Title: Pseudomonas putida PP_4887, DUF2867 domain-containing protein [Q88DE0]

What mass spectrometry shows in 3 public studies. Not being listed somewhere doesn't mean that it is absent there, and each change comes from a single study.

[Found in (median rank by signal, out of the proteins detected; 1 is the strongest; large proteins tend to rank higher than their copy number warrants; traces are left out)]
• cultured cells	#2300 of 3700 (1 study)

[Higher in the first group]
• acetate vs glucose as carbon source — Pseudomonas putida KT2440 wild-type strain cultures — quantified only in WT acetate (n=3)
• 0.5 uM PQQ vs DMSO, start-phase culture — Pseudomonas putida KT2440 cells — 1.8-fold (n=4)
• 50 uM PQQ vs DMSO, start-phase culture — Pseudomonas putida KT2440 cells — 2.4-fold (n=4)

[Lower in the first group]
• 24 h vs 8 h in deepwell plates — Pseudomonas putida KT2440 engineered strain 2595 — quantified only in deepwell 8 h (n=3)
• 48 h vs 8 h in deepwell plates — Pseudomonas putida KT2440 engineered strain 2595 — quantified only in deepwell 8 h (n=3)